## CHLRE_01g026450v5 – RRM domain-containing protein in Chlamydomonas reinhardtii

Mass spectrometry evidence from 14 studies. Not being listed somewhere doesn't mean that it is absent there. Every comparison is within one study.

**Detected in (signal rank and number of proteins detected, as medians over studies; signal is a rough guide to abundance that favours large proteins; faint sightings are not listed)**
  cultured cells  #630 of 2600 (11 studies, middle half 510 to 980)

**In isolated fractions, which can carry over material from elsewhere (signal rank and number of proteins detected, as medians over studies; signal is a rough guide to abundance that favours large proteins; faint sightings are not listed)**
  cultured cells, nucleus  #9 of 460 (1 study)
  cultured cells, membranes  #320 of 1800 (1 study)
  cultured cells, thylakoids  #560 of 2200 (1 study)